# Aedes aegypti 5574682 (Epoxide hydrolase)

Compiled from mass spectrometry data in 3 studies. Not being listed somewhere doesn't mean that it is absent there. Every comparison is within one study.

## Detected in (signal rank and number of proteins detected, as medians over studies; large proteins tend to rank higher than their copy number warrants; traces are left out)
- Aag-2 cells [no. 180 of 1400 (1 study)]
- Aag-2 cells (Aedes aegypti with Chikungunya virus) [no. 230 of 1300 (1 study)]
- embryo (Aedes aegypti with Wolbachia pipientis) [no. 260 of 1000 (1 study)]
- larva [no. 320 of 860 (1 study)]
- testis (Aedes aegypti with Wolbachia pipientis) [no. 700 of 2400 (1 study)]